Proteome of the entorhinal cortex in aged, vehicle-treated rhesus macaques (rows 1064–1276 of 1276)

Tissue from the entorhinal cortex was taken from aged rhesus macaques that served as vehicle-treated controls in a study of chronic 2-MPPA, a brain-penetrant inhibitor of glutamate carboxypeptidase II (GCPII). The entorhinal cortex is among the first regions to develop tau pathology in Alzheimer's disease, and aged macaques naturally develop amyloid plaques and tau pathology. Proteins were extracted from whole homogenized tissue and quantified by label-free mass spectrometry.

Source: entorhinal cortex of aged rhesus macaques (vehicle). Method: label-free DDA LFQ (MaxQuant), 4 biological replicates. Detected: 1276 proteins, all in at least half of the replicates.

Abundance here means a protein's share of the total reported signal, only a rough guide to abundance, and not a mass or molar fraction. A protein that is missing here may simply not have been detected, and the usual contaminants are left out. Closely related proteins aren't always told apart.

| rank | gene name | protein name | amount (ppm) |
| --- | --- | --- | --- |
| 1064 | NUCKS1 | Nuclear casein kinase and cyclin dependent kinase substrate 1 | 76 |
| 1065 | HSD17B12 | Very-long-chain 3-oxoacyl-CoA reductase | 75 |
| 1066 | CARHSP1 | Calcium-regulated heat-stable protein 1 | 75 |
| 1067 | VCAN | Versican core protein | 75 |
| 1068 | DLG4 | Disks large homolog 4 | 75 |
| 1069 | BPNT1 | 3'(2'),5'-bisphosphate nucleotidase 1 | 74 |
| 1070 | PRKCE | Protein kinase C epsilon type | 74 |
| 1071 | AGFG1 | Arf-GAP domain and FG repeat-containing protein 1 | 74 |
| 1072 | DDAH2 | DDAH family member 2, ADMA-independent | 73 |
| 1073 | TOM1 | Target of myb1 membrane trafficking protein | 73 |
| 1074 | PDK3 | Protein-serine/threonine kinase | 73 |
| 1075 | CACNA2D1 | Calcium voltage-gated channel auxiliary subunit alpha2delta 1 | 73 |
| 1076 | NDUFV3 | NADH:ubiquinone oxidoreductase subunit V3 | 72 |
| 1077 | SFPQ | Splicing factor proline and glutamine rich | 72 |
| 1078 | MADD | MAP kinase-activating death domain protein | 72 |
| 1079 | ANXA4 | Annexin | 72 |
| 1080 | ANXA11 | Annexin | 72 |
| 1081 | LRRC47 | Leucine rich repeat containing 47 | 71 |
| 1082 | PACS1 | Phosphofurin acidic cluster sorting protein 1 | 71 |
| 1083 | PTGR2 | Prostaglandin reductase 2 | 71 |
| 1084 | TMEM65 | Transmembrane protein 65 | 71 |
| 1085 | GYG1 | glycogenin glucosyltransferase | 71 |
| 1086 | SLC9A1 | Sodium/hydrogen exchanger | 70 |
| 1087 | PRKAR1A | cAMP-dependent protein kinase type I-alpha regulatory subunit | 70 |
| 1088 | WDR37 | WD repeat-containing protein 37 | 70 |
| 1089 | LOC698256 | Prothymosin alpha | 70 |
| 1090 | TCEB2 | Elongin-B | 70 |
| 1091 | MYO5A | Unconventional myosin-Va | 69 |
| 1092 | MMUT | Methylmalonyl-CoA mutase, mitochondrial | 69 |
| 1093 | ABR | Active breakpoint cluster region-related protein | 69 |
| 1094 | PSMD12 | 26S proteasome non-ATPase regulatory subunit 12 | 69 |
| 1095 | FLNA | Filamin A | 68 |
| 1096 | RAB18 | Ras-related protein Rab-18 | 68 |
| 1097 | HSD17B4 | Peroxisomal multifunctional enzyme type 2 | 68 |
| 1098 | AK3 | GTP:AMP phosphotransferase AK3, mitochondrial | 68 |
| 1099 | TWF2 | Twinfilin actin binding protein 2 | 67 |
| 1100 | CUL3 | Cullin-3 | 67 |
| 1101 | EPS15L1 | Epidermal growth factor receptor substrate 15-like 1 | 67 |
| 1102 | ESYT1 | Extended synaptotagmin-1 | 67 |
| 1103 | PLXNA1 | Plexin-A1 | 67 |
| 1104 | USO1 | General vesicular transport factor p115 | 67 |
| 1105 | FLOT1 | Flotillin-1 | 67 |
| 1106 | PICALM | Phosphatidylinositol-binding clathrin assembly protein | 67 |
| 1107 | CAB39 | Calcium-binding protein 39 | 67 |
| 1108 | MBLAC2 | Metallo-beta-lactamase domain containing 2 | 67 |
| 1109 | LCMT1 | Leucine carboxyl methyltransferase 1 | 67 |
| 1110 | EWSR1 | RNA-binding protein EWS | 66 |
| 1111 | PSMC4 | 26S proteasome regulatory subunit 6B | 66 |
| 1112 | PSIP1 | PC4 and SFRS1-interacting protein | 66 |
| 1113 | NFS1 | Cysteine desulfurase | 66 |
| 1114 | PPP2R5E | Serine/threonine-protein phosphatase 2A 56 kDa regulatory subunit | 66 |
| 1115 | APPL1 | Adaptor protein, phosphotyrosine interacting with PH domain and leucine zipper 1 | 66 |
| 1116 | VTA1 | Vacuolar protein sorting-associated protein VTA1 homolog | 66 |
| 1117 | PIP4K2C | Phosphatidylinositol 5-phosphate 4-kinase type-2 gamma | 65 |
| 1118 | KCNA2 | Potassium voltage-gated channel subfamily A member 2 | 65 |
| 1119 | VARS1 | Valine--tRNA ligase | 65 |
| 1120 | APP | Amyloid-beta A4 protein | 65 |
| 1121 | SNX2 | Sorting nexin-2 | 65 |
| 1122 | PCYT2 | ethanolamine-phosphate cytidylyltransferase | 65 |
| 1123 | PAK2 | non-specific serine/threonine protein kinase | 65 |
| 1124 | SNX6 | Sorting nexin | 65 |
| 1125 | WDR47 | WD repeat domain 47 | 65 |
| 1126 | PPM1E | Protein phosphatase 1E | 65 |
| 1127 | NPM1 | Nucleophosmin | 65 |
| 1128 | RHOG | Rho-related GTP-binding protein RhoG | 65 |
| 1129 | WASF3 | Wiskott-Aldrich syndrome protein family member | 64 |
| 1130 | MAT2B | Methionine adenosyltransferase 2 subunit beta | 64 |
| 1131 | COX6B1 | Cytochrome c oxidase subunit 6B1 | 64 |
| 1132 | ATXN10 | Ataxin-10 | 63 |
| 1133 | CTNND2 | Catenin delta 2 | 63 |
| 1134 | PDE1A | Phosphodiesterase | 63 |
| 1135 | SRM | Spermidine synthase | 63 |
| 1136 | PMPCA | Mitochondrial-processing peptidase subunit alpha | 63 |
| 1137 | ALOX15 | Arachidonate 15-lipoxygenase | 62 |
| 1138 | TBCD | Tubulin-specific chaperone D | 62 |
| 1139 | PLXNA4 | Plexin-A4 | 62 |
| 1140 | CAPN2 | Calpain-2 catalytic subunit | 62 |
| 1141 | CLIC1 | Chloride intracellular channel protein | 61 |
| 1142 | GNPDA1 | Glucosamine-6-phosphate isomerase | 61 |
| 1143 | APEH | Acylamino-acid-releasing enzyme | 61 |
| 1144 | MCTS1 | Malignant T-cell-amplified sequence | 61 |
| 1145 | TRIM28 | Transcription intermediary factor 1-beta | 61 |
| 1146 | SEC23A | Protein transport protein SEC23 | 61 |
| 1147 | PSMD13 | 26S proteasome non-ATPase regulatory subunit 13 | 61 |
| 1148 | PSMD1 | 26S proteasome non-ATPase regulatory subunit 1 | 61 |
| 1149 | CPNE5 | Copine-5 | 60 |
| 1150 | AASDHPPT | L-aminoadipate-semialdehyde dehydrogenase-phosphopantetheinyl transferase | 60 |
| 1151 | DCXR | L-xylulose reductase | 60 |
| 1152 | UBE2O | (E3-independent) E2 ubiquitin-conjugating enzyme | 60 |
| 1153 | CKAP5 | Cytoskeleton-associated protein 5 | 59 |
| 1154 | ELOC | Elongin-C | 59 |
| 1155 | PRRT3 | Proline-rich transmembrane protein 3 | 59 |
| 1156 | CRK | Adapter molecule crk | 58 |
| 1157 | TNPO1 | Transportin-1 | 58 |
| 1158 | PCLO | Protein piccolo | 58 |
| 1159 | IMMT | MICOS complex subunit MIC60 | 58 |
| 1160 | KIF5B | Kinesin-like protein | 58 |
| 1161 | IPO7 | Importin-7 | 58 |
| 1162 | ANKMY2 | Ankyrin repeat and MYND domain-containing protein 2 | 58 |
| 1163 | ARPP19 | cAMP-regulated phosphoprotein 19 | 57 |
| 1164 | G6PD | Glucose-6-phosphate 1-dehydrogenase | 57 |
| 1165 | HNRNPH3 | Heterogeneous nuclear ribonucleoprotein H3 isoform a | 56 |
| 1166 | COQ9 | Ubiquinone biosynthesis protein | 56 |
| 1167 | YARS1 | Tyrosine--tRNA ligase | 56 |
| 1168 | COPS7A | COP9 signalosome complex subunit 7a | 55 |
| 1169 | SCN2A | Sodium channel protein | 55 |
| 1170 | GABBR2 | Gamma-aminobutyric acid type B receptor subunit 2 | 55 |
| 1171 | ACOT9 | Acyl-CoA thioesterase 9 | 55 |
| 1172 | CROCC | Ciliary rootlet coiled-coil, rootletin | 55 |
| 1173 | WIPI2 | WD repeat domain, phosphoinositide interacting 2 | 54 |
| 1174 | ACAD9 | Complex I assembly factor ACAD9, mitochondrial | 54 |
| 1175 | DCTN3 | Dynactin subunit 3 | 54 |
| 1176 | LRP1 | Prolow-density lipoprotein receptor-related protein 1 | 53 |
| 1177 | ISCU | Iron-sulfur cluster assembly enzyme ISCU | 53 |
| 1178 | BTBD8 |  | 52 |
| 1179 | ARHGAP44 | Rho GTPase-activating protein 44 | 52 |
| 1180 | CPPED1 | Serine/threonine-protein phosphatase CPPED1 | 52 |
| 1181 | ACAA1 | Acetyl-CoA acyltransferase 1 | 52 |
| 1182 | AP1G1 | AP-1 complex subunit gamma | 52 |
| 1183 | AGL | Glycogen debranching enzyme | 52 |
| 1184 | SRSF2 | Serine/arginine-rich splicing factor 2 | 51 |
| 1185 | SORD | Sorbitol dehydrogenase | 51 |
| 1186 | DTNA | Dystrobrevin alpha | 51 |
| 1187 | KIF1A | plus-end-directed kinesin ATPase | 51 |
| 1188 | VGF | VGF nerve growth factor inducible | 51 |
| 1189 | UCHL3 | Ubiquitin carboxyl-terminal hydrolase | 50 |
| 1190 | AP1M1 | Adaptor related protein complex 1 subunit mu 1 | 50 |
| 1191 | GPHN | Gephyrin | 50 |
| 1192 | CUL2 | Cullin-2 | 50 |
| 1193 | RPN1 | Dolichyl-diphosphooligosaccharide--protein glycosyltransferase subunit 1 | 50 |
| 1194 | AVL9 | AVL9 cell migration associated | 50 |
| 1195 | PPID | Peptidyl-prolyl cis-trans isomerase D | 50 |
| 1196 | EIF4G1 | Eukaryotic translation initiation factor 4 gamma 1 | 50 |
| 1197 | NUCB1 | Nucleobindin-1 | 50 |
| 1198 | ARHGEF7 | Rho guanine nucleotide exchange factor 7 | 49 |
| 1199 | GLIPR2 | Golgi-associated plant pathogenesis-related protein 1 | 49 |
| 1200 | PCSK1N | Proprotein convertase subtilisin/kexin type 1 inhibitor | 49 |
| 1201 | GFM1 | Elongation factor G, mitochondrial | 48 |
| 1202 | FHL1 | Four and a half LIM domains protein 1 | 48 |
| 1203 | LYPLA2 | palmitoyl-protein hydrolase | 47 |
| 1204 | PALS2 | Protein associated with LIN7 2, MAGUK p55 family member | 47 |
| 1205 | LOC716527 | Flotillin | 47 |
| 1206 | STK32C | Serine/threonine-protein kinase 32C | 47 |
| 1207 | CASK | Peripheral plasma membrane protein CASK | 47 |
| 1208 | TARS1 | threonine--tRNA ligase | 46 |
| 1209 | RAB12 | Ras-related protein Rab-12 | 46 |
| 1210 | CCDC6 | Coiled-coil domain containing 6 | 46 |
| 1211 | ISCA2 | Iron-sulfur cluster assembly 2 homolog, mitochondrial | 45 |
| 1212 | COQ6 | Ubiquinone biosynthesis monooxygenase COQ6, mitochondrial | 45 |
| 1213 | PTK2B | Protein-tyrosine kinase 2-beta | 45 |
| 1214 | SLC12A2 | Solute carrier family 12 member 2 | 45 |
| 1215 | NAE1 | NEDD8-activating enzyme E1 regulatory subunit | 45 |
| 1216 | BAG6 | Large proline-rich protein BAG6 | 45 |
| 1217 | PLCD1 | Phospholipase C delta 1 | 45 |
| 1218 | RAB3B | Ras-related protein Rab-3 | 44 |
| 1219 | SCP2 | Sterol carrier protein 2 | 44 |
| 1220 | PAICS | Bifunctional phosphoribosylaminoimidazole carboxylase/phosphoribosylaminoimidazole succinocarboxamide synthetase | 44 |
| 1221 | CLIP2 | CAP-Gly domain containing linker protein 2 | 44 |
| 1222 | SMAP2 | Small ArfGAP2 | 43 |
| 1223 | GUCY1B1 | Guanylate cyclase soluble subunit beta-1 | 43 |
| 1224 | SNX4 | Sorting nexin-4 | 43 |
| 1225 | CHP1 | Calcineurin like EF-hand protein 1 | 43 |
| 1226 | PCDH1 | Protocadherin 1 | 42 |
| 1227 | POR | NADPH--cytochrome P450 reductase | 42 |
| 1228 | NADK2 | NAD kinase 2, mitochondrial | 41 |
| 1229 | MTSS2 | MTSS I-BAR domain containing 2 | 41 |
| 1230 | USP7 | Ubiquitin carboxyl-terminal hydrolase 7 | 41 |
| 1231 | OCIAD1 | OCIA domain-containing protein 1 | 41 |
| 1232 | FECH | Ferrochelatase | 41 |
| 1233 | FAIM2 | Protein lifeguard 2 | 40 |
| 1234 | EPHA4 | receptor protein-tyrosine kinase | 39 |
| 1235 | FABP5 | Fatty acid binding protein 5 | 39 |
| 1236 | OGA | Protein O-GlcNAcase | 38 |
| 1237 | EEA1 | Early endosome antigen 1 | 38 |
| 1238 | RARS1 | Arginine--tRNA ligase, cytoplasmic | 38 |
| 1239 | COPS5 | COP9 signalosome complex subunit 5 | 38 |
| 1240 | RTRAF | RNA transcription, translation and transport factor protein | 38 |
| 1241 | ACSBG1 | Long-chain-fatty-acid--CoA ligase ACSBG1 | 38 |
| 1242 | RABL6 | Rab-like protein 6 | 38 |
| 1243 | VPS45 | Vacuolar protein sorting-associated protein 45 | 37 |
| 1244 | SMS | Spermine synthase | 37 |
| 1245 | CRTC1 | CREB regulated transcription coactivator 1 | 37 |
| 1246 | CAMKK2 | calcium/calmodulin-dependent protein kinase | 37 |
| 1247 | CTPS1 | CTP synthase | 37 |
| 1248 | SNX5 | Sorting nexin | 37 |
| 1249 | OSBP | Oxysterol-binding protein | 36 |
| 1250 | STXBP3 | Syntaxin-binding protein 3 | 36 |
| 1251 | GAMT | Guanidinoacetate N-methyltransferase | 36 |
| 1252 | TOMM40 | Mitochondrial import receptor subunit TOM40 homolog | 36 |
| 1253 | CXADR | CXADR Ig-like cell adhesion molecule | 35 |
| 1254 | COASY | Bifunctional coenzyme A synthase | 35 |
| 1255 | SST | Somatostatin | 35 |
| 1256 | CLVS2 | Clavesin-2 | 34 |
| 1257 | PPP1R2 | Protein phosphatase 1 regulatory inhibitor subunit 2 | 33 |
| 1258 | HNMT | Histamine N-methyltransferase | 33 |
| 1259 | TKFC | Triokinase/FMN cyclase | 33 |
| 1260 | BCAT1 | Branched-chain-amino-acid aminotransferase | 33 |
| 1261 | ABHD16A | Phosphatidylserine lipase ABHD16A | 32 |
| 1262 | CAPS | Calcyphosin | 32 |
| 1263 | ACADM | Medium-chain specific acyl-CoA dehydrogenase, mitochondrial | 31 |
| 1264 | CACNG8 | Voltage-dependent calcium channel gamma-8 subunit | 31 |
| 1265 | GRIPAP1 | GRIP1 associated protein 1 | 30 |
| 1266 | EPM2AIP1 | EPM2A interacting protein 1 | 29 |
| 1267 | RAP2B | Ras-related protein Rap-2 | 28 |
| 1268 | RAB3GAP1 | Rab3 GTPase-activating protein catalytic subunit | 28 |
| 1269 | PCCA | Propionyl-CoA carboxylase alpha chain, mitochondrial | 28 |
| 1270 | WASL | Actin nucleation-promoting factor WASL | 27 |
| 1271 | CYB5B | Cytochrome b5 type B | 27 |
| 1272 | GUK1 | Guanylate kinase | 27 |
| 1273 | CNTN2 | Contactin-2 | 26 |
| 1274 | CBS | Cystathionine beta-synthase | 24 |
| 1275 | PRMT5 | Protein arginine N-methyltransferase 5 | 19 |
| 1276 | MAP1LC3A | Microtubule associated protein 1 light chain 3 alpha | 16 |